Homo sapiens Coronin-7 (CORO7) (entries 1 to 265 of 797)

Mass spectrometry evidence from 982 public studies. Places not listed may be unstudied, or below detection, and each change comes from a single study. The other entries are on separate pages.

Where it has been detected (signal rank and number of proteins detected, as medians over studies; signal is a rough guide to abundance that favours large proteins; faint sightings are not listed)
SKM-1 cells [#390 of 6000 (1 study)]
HMy2.C1R cells [#440 of 7700 (1 study)]
CD4+ T cells [#460 of 7700 (3 studies, 390 to 3200)]
CD4+CCR6+ T cells [#380 of 5000 (1 study)]
THP-1 macrophages (Homo sapiens with Vaccinia virus) [#460 of 7200 (1 study)]
regulatory T cells [#310 of 3100 (1 study)]
monocytes (Homo sapiens with Zika virus) [#300 of 2800 (1 study)]
JJN-3 cells [#550 of 8400 (1 study)]
blood neutrophils [#380 of 3800 (9 studies, middle half 330 to 590)]
NCI-H929 cells [#570 of 8500 (1 study)]
CD3+ T cells [#350 of 3100 (1 study)]
OCI-Ly1 cells [#560 of 7900 (1 study)]
KBM-7 cells [#560 of 7500 (1 study)]
CD8+ T cell clones [#360 of 2800 (1 study)]
OPM-2 cells [#600 of 8100 (1 study)]
RC-K8 cells [#620 of 7800 (1 study)]
OCI-AML5 cells [#540 of 5900 (1 study)]
LP-1 cells [#640 of 8100 (1 study)]
CD34+ hematopoietic stem/progenitor cells [#600 of 7000 (1 study)]
conventional CD4+ T cells [#400 of 3000 (1 study)]
MM.1S cells [#570 of 5900 (7 studies, 220 to 650)]
CHLA-266 cells [#390 of 2700 (1 study)]
KG-1a cells [#590 of 6000 (1 study)]
PL-21 cells [#590 of 5700 (1 study)]
neutrophils [#430 of 3100 (4 studies, 320 to 650)]
AML blasts [#590 of 5800 (2 studies, 460 to 720)]
RPMI-8226 cells [#550 of 4900 (3 studies, 370 to 710)]
monocytes [#420 of 2900 (4 studies, 320 to 580)]
KG-1 cells [#620 of 6000 (1 study)]
DKFZ-BT66 cells [#600 of 5700 (1 study)]
PLB-985 cells [#620 of 5900 (1 study)]
KMS-34 cells [#560 of 4700 (1 study)]
activated CD4+ T cells [#480 of 3400 (1 study)]
lymphoblastoid cells [#490 of 3600 (2 studies, 470 to 510)]
microglia [#700 of 7200 (1 study)]
monocyte-derived dendritic cells [#380 of 2100 (1 study)]
iPSC-derived macrophages [#570 of 4500 (4 studies, 280 to 700)]
SD-1 cells [#640 of 5700 (1 study)]
T cells [#520 of 3700 (7 studies, 260 to 1700)]
pleura [#640 of 5500 (1 study)]
skin-derived mast cells [#550 of 4100 (1 study)]
placenta barrier model [#730 of 7000 (1 study)]
MFM223 and MDA-MB-231 cells [#760 of 6900 (1 study)]
iPSC-derived microglia [#650 of 4800 (4 studies, 420 to 710)]
NB4 cells [#730 of 6000 (1 study)]
peripheral blood mononuclear cells [#730 of 5900 (5 studies, 480 to 1000)]
SW1463 cells [#890 of 8600 (1 study)]
lymphoma cell lines [#930 of 9100 (1 study)]
ME-1 cells [#740 of 5800 (1 study)]
U1 cells (Homo sapiens with Human immunodeficiency virus 1) [#780 of 6400 (1 study)]
macrophages [#590 of 3600 (2 studies, 570 to 620)]
pancreatic neuroendocrine neoplasm [#830 of 7000 (1 study)]
THP-1 cells (Homo sapiens with Mycobacterium marinum) [#550 of 3100 (1 study)]
iPSC-derived neuronal cells [#880 of 7600 (1 study)]
MKL-1 cells (Homo sapiens with Merkel cell polyomavirus) [#630 of 3900 (1 study)]
prefrontal cortex [#930 of 8500 (1 study)]
CD8+ CAR-T cells [#810 of 6400 (1 study)]
umbilical cord blood [#480 of 2200 (1 study)]
HL-60 cells [#710 of 4800 (4 studies, 690 to 960)]
synovial membrane [#880 of 7000 (1 study)]
THP-1 cells (Homo sapiens with Semliki Forest virus) [#740 of 4900 (1 study)]
Mono-Mac-6 cells [#820 of 6000 (1 study)]
monocyte-derived macrophages [#670 of 3900 (10 studies, middle half 460 to 880)]
EOL-1 cells [#820 of 5900 (1 study)]
intermediate monocytes [#700 of 4100 (1 study)]
iPSC-derived neurons [#900 of 6800 (4 studies, 680 to 1100)]
ML-2 cells [#840 of 5800 (1 study)]
THP-1 cells [#740 of 4400 (19 studies, middle half 620 to 1100)]
endothelial cells [#730 of 4300 (1 study)]
blood [#660 of 3400 (1 study)]
UPMD2 cells [#640 of 3200 (1 study)]
induced regulatory T cells [#680 of 3500 (1 study)]
MM6 cells [#910 of 5900 (1 study)]
induced neurons [#900 of 5900 (5 studies, 860 to 930)]
MOLM-13 cells [#900 of 5800 (3 studies, 630 to 1800)]
UT-7 cells [#910 of 5900 (1 study)]
chronic lymphocytic leukemia cells [#740 of 3800 (3 studies, 360 to 800)]
adipose tissue mast cells [#650 of 3000 (1 study)]
skin mast cells [#650 of 2900 (1 study)]
intervertebral disc (Homo sapiens with Mycobacterium tuberculosis) [#450 of 1400 (1 study)]
circulating osteoprogenitor cells [#650 of 2900 (1 study)]
CD4+ CAR-T cells [#880 of 5100 (1 study)]
lentoid bodies [#1200 of 8700 (1 study)]
LS1034 cells [#1100 of 7900 (1 study)]
low-density neutrophils [#710 of 3200 (1 study)]
ChiPS4 cells [#780 of 3900 (1 study)]
cortical organoids [#880 of 4900 (4 studies, 720 to 1400)]
peripheral blood leukemia cells [#960 of 5600 (3 studies, 800 to 990)]
K029A cells [#1000 of 6600 (1 study)]
TEX cells [#1000 of 6800 (1 study)]
Burkitt lymphoma tumor [#910 of 4900 (1 study)]
Kasumi-1 cells [#840 of 4200 (3 studies, 710 to 2000)]
peripheral blood AML blasts [#980 of 5500 (1 study)]
THP-1 macrophages [#840 of 4000 (10 studies, middle half 750 to 980)]
SIG-M5 cells [#1000 of 5800 (1 study)]
pluripotent stem cell-derived neurons [#850 of 4100 (1 study)]
AMO-1 cells [#840 of 3900 (2 studies, 600 to 1100)]
HEK293T cells (Homo sapiens with Severe acute respiratory syndrome coronavirus 2) [#970 of 5200 (1 study)]
CD34+ bone marrow cells [#860 of 4100 (1 study)]
MCF7 and T47D cells [#1200 of 7400 (1 study)]
AML cells [#1000 of 5800 (4 studies, 700 to 1100)]
U937 cells [#1000 of 5400 (6 studies, 540 to 2200)]
CD8+ T cells [#660 of 2400 (4 studies, 340 to 1500)]
tumor [#1100 of 6200 (1 study)]
UPMM3 cells [#780 of 3200 (1 study)]
saliva (microbial community with Homo sapiens) [#510 of 1400 (1 study)]
iPSC-derived dopaminergic neurons [#1300 of 8800 (1 study)]
LS180 cells [#1400 of 11000 (1 study)]
thymus [#770 of 3100 (1 study)]
gingival crevicular fluid [#420 of 880 (1 study)]
T-ALL cells [#1200 of 7500 (1 study)]
iPSC-derived astrocytes (Homo sapiens with JC polyomavirus) [#1200 of 7600 (1 study)]
intervertebral disc [#520 of 1400 (1 study)]
OCI-AML3 cells [#900 of 4100 (3 studies, 740 to 930)]
neuroblastoma cells [#890 of 3800 (1 study)]
renal proximal tubular epithelial cells [#1200 of 7500 (1 study)]
C1R cells [#680 of 2200 (1 study)]
Ramos cells [#960 of 4300 (4 studies, 680 to 1100)]
intestinal epithelial cell monolayers [#1100 of 5500 (1 study)]
COR-L24 cells [#1300 of 8500 (1 study)]
A-498 cells [#1300 of 7400 (1 study)]
internal thoracic artery endothelial cells [#800 of 3000 (1 study)]
liver metastasis [#1200 of 7000 (1 study)]
vertebra [#1100 of 5700 (1 study)]
pelvis [#1100 of 5400 (1 study)]
MUTZ-3 cells [#960 of 4200 (1 study)]
MV4-11 cells [#1200 of 6300 (6 studies, 650 to 2200)]
bone marrow leukemic blasts [#700 of 2200 (1 study)]
LS174T cells [#1000 of 4700 (2 studies, 940 to 1100)]
iPSC-derived neural cells [#1400 of 8300 (1 study)]
renal proximal tubular epithelial cells (Homo sapiens with BK polyomavirus) [#1300 of 7500 (1 study)]
cultured cancer cells [#1400 of 8300 (1 study)]
testis [#970 of 3900 (2 studies, 400 to 1500)]
lateral ganglionic eminence [#430 of 770 (1 study)]
midbrain organoids [#1000 of 4400 (2 studies, 640 to 1400)]
patient-derived tumoroids [#1300 of 6600 (1 study)]
MNT-1 cells [#1200 of 5800 (2 studies, 720 to 1700)]
RS4;11 cells [#1200 of 5800 (1 study)]
B cells [#860 of 2900 (3 studies, 780 to 870)]
92-1 cells [#870 of 2900 (1 study)]
leukemic stem/progenitor cells [#1400 of 7800 (1 study)]
sputum [#830 of 2600 (1 study)]
vertebra bone marrow [#1200 of 5400 (1 study)]
pancreatic islets [#1200 of 5200 (2 studies, 1000 to 1400)]
UPMM2 cells [#900 of 3000 (1 study)]
retinal pigment epithelium [#1400 of 7100 (1 study)]
gingival crevicular fluid (Homo sapiens with microbial community) [#820 of 2500 (1 study)]
SET-2 cells [#1300 of 5900 (1 study)]
B-ALL cells [#710 of 1800 (1 study)]
bone marrow [#1000 of 3800 (2 studies, 900 to 1200)]
embryoid bodies [#1400 of 7200 (1 study)]
spleen [#970 of 3200 (1 study)]
organotypic epidermis [#1400 of 6700 (1 study)]
HEK293A cells [#1100 of 4400 (1 study)]
femoral artery [#1000 of 3600 (1 study)]
medulloblastoma [#1500 of 7700 (2 studies, 810 to 2200)]
NT2-D1 cells [#1200 of 4800 (1 study)]
mobilized peripheral blood CD34+ cells [#1600 of 8300 (1 study)]
jejunal enteroids [#1400 of 6700 (1 study)]
tumor-associated macrophages [#1200 of 4700 (2 studies, 53 to 2400)]
NCI-H660 cells [#1700 of 9500 (1 study)]
PeTa cells [#1100 of 3700 (1 study)]
cultured breast cell line [#1500 of 6900 (1 study)]
jejunal mucosa [#1400 of 6400 (1 study)]
LM2 cells [#1500 of 7400 (1 study)]
colon [#1200 of 4300 (6 studies, 400 to 2000)]
mammary epithelial and breast cancer cell lines [#1200 of 4300 (1 study)]
peripheral blood leukocytes [#1200 of 4100 (1 study)]
pancreatic tumor [#1600 of 7600 (1 study)]
ovarian tumor [#1600 of 7300 (3 studies, 1300 to 3100)]
SeAx cells [#1100 of 3500 (1 study)]
ovarian clear cell carcinoma cells [#1400 of 6100 (1 study)]
kidney tubular epithelial cells [#1800 of 9200 (1 study)]
colorectal tumor [#1200 of 4000 (5 studies, 820 to 2800)]
kidney tubules [#1300 of 5000 (1 study)]
lung tumor [#1100 of 3500 (3 studies, 690 to 1200)]
enteroids [#1500 of 6300 (1 study)]
RH36 cells [#1200 of 4300 (1 study)]
DKFZ-BT40 cells [#1400 of 5600 (1 study)]
myoblasts [#840 of 2000 (1 study)]
SK-N-BE(2) cells [#1500 of 6600 (2 studies, 1000 to 2000)]
H460 cells [#1500 of 6500 (1 study)]
transplanted colon organoids [#1300 of 4700 (1 study)]
MD55A3 cells [#1700 of 7700 (1 study)]
proximal tubular epithelial cells [#1500 of 6400 (1 study)]
MDA-MB-231-LM2 cells [#1400 of 5600 (1 study)]
TT cells [#1700 of 8100 (1 study)]
OCI-AML2 cells [#1400 of 5200 (2 studies, 550 to 2200)]
colon organoids [#1100 of 3300 (3 studies, 1100 to 1600)]
iPSC-derived myoblasts [#1500 of 5700 (1 study)]
iPSC-derived cardiac cells [#1600 of 6800 (1 study)]
drain fluid [#740 of 1500 (1 study)]
colon mucosa [#1200 of 3700 (4 studies, 930 to 1600)]
breast tumor [#1200 of 4100 (7 studies, 750 to 2700)]
Expi293F cells [#1100 of 3400 (1 study)]
K562 cells [#1500 of 6200 (18 studies, middle half 1300 to 2100)]
brain microvascular endothelial cells [#1300 of 4500 (4 studies, 1100 to 1500)]
pelvis bone marrow [#1500 of 5500 (1 study)]
breast [#1300 of 4200 (2 studies, 1200 to 1400)]
OVCAR-8 cells [#1600 of 6300 (2 studies, 1500 to 1700)]
acute myeloid leukemia cells [#1300 of 4300 (1 study)]
meningioma [#650 of 1100 (1 study)]
MOLT-4 cells [#1500 of 5600 (2 studies, 1300 to 1700)]
NB1 cells [#1800 of 8300 (2 studies, 1500 to 2200)]
naive B cells [#1200 of 3300 (2 studies, 1100 to 1200)]
sonicate fluid [#1100 of 2700 (1 study)]
CA1 region of hippocampus [#1500 of 5300 (1 study)]
melanoma [#1700 of 7300 (3 studies, 1400 to 2000)]
cardiac endothelial cells [#1900 of 8400 (1 study)]
SCaBER cells [#1500 of 5400 (1 study)]
neurons [#1500 of 5800 (1 study)]
endothelial colony forming cells [#1900 of 8300 (1 study)]
skull [#1300 of 4200 (2 studies, 1200 to 1500)]
MO3.13 cells [#920 of 2000 (3 studies, 910 to 1300)]
pancreatic cancer cells [#1600 of 6300 (3 studies, 1500 to 2500)]
HAP1 cells [#1700 of 7100 (11 studies, middle half 1200 to 2000)]
glioblastoma cells [#1700 of 6400 (5 studies, 1100 to 2600)]
pancreatic duct-like organoids [#1500 of 5200 (2 studies, 1400 to 1600)]
fibroblasts (Homo sapiens with human cytomegalovirus) [#1700 of 6600 (1 study)]
Jurkat cells [#1700 of 6300 (16 studies, middle half 1200 to 2000)]
hippocampal graft (Homo sapiens with Mus musculus) [#1800 of 7600 (1 study)]
adrenal gland [#1700 of 6300 (3 studies, 960 to 2000)]
3D bone model [#1200 of 3300 (1 study)]
colon goblet cells [#1800 of 6800 (1 study)]
MCF-7 cells [#1500 of 4800 (24 studies, middle half 1200 to 2100)]
HCT-15 cells [#1600 of 5900 (2 studies, 1200 to 2100)]
double-positive cells [#1600 of 5800 (1 study)]
SH-SY5Y cells [#1900 of 7500 (12 studies, middle half 1500 to 2300)]
U2OS cells [#1600 of 5400 (17 studies, middle half 1500 to 2300)]
T24 cells [#1700 of 6400 (2 studies, 1100 to 2300)]
Flp-In 293 cells [#1900 of 7700 (1 study)]
pancreatic β-like cell spheroids [#1100 of 2400 (1 study)]
bronchial epithelial cells (Homo sapiens with Severe acute respiratory syndrome coronavirus 2) [#1600 of 5400 (1 study)]
colorectal cancer organoids [#1700 of 6300 (2 studies, 1700 to 1800)]
intestinal organoid monolayers (Homo sapiens with microbial community) [#1700 of 6300 (1 study)]
skin organoid epidermis [#1800 of 7100 (1 study)]
RD cells [#1900 of 7700 (2 studies, 1700 to 2200)]
prostate tumor orthograft (Homo sapiens with Mus musculus) [#1200 of 3000 (1 study)]
WaGa cells (Homo sapiens with Merkel cell polyomavirus) [#1400 of 4200 (1 study)]
bronchial epithelial cells [#1600 of 5500 (1 study)]
lung endothelial cells [#2100 of 8500 (1 study)]
urinary bladder [#1500 of 4600 (1 study)]
kidney cortex [#1300 of 3600 (2 studies, 460 to 2200)]
colorectal adenoma [#1600 of 5200 (2 studies, 1400 to 1800)]
differentiated neural progenitor cells [#1700 of 5900 (1 study)]
HEK293 cells [#1700 of 6000 (45 studies, middle half 1600 to 2000)]
choroid plexus organoids [#1800 of 6300 (1 study)]
A1847 cells [#1500 of 4400 (1 study)]
liver endothelial cells [#2100 of 8400 (1 study)]
myotubes [#1100 of 2300 (2 studies, 570 to 1600)]
umbilical vein endothelial cells [#1700 of 5900 (3 studies, 1000 to 3000)]
A431 cells [#2000 of 7900 (3 studies, 1600 to 5000)]
KM12SM cells [#1900 of 6700 (1 study)]
jejunal enterocytes [#1800 of 6200 (1 study)]
bronchial epithelial cells (Homo sapiens with Severe acute respiratory syndrome-related coronavirus) [#1700 of 5400 (1 study)]
MIA PaCa-2 cells [#1800 of 6100 (9 studies, middle half 1600 to 2600)]
T-REx-293 cells [#1900 of 7100 (2 studies, 1700 to 2200)]
exocrine pancreas parenchyma [#1100 of 2500 (1 study)]
liver sinusoidal endothelial cells [#1900 of 6800 (1 study)]
dermis [#1200 of 2500 (2 studies, 940 to 1400)]
stem cell-derived cerebral organoids [#1700 of 5600 (1 study)]
dermal lymphatic endothelial cells [#1600 of 4600 (1 study)]
QBI-293 cells [#1900 of 7000 (1 study)]
MCF10A cells [#1900 of 6400 (4 studies, 1600 to 4100)]
kidney endothelial cells [#2200 of 8500 (1 study)]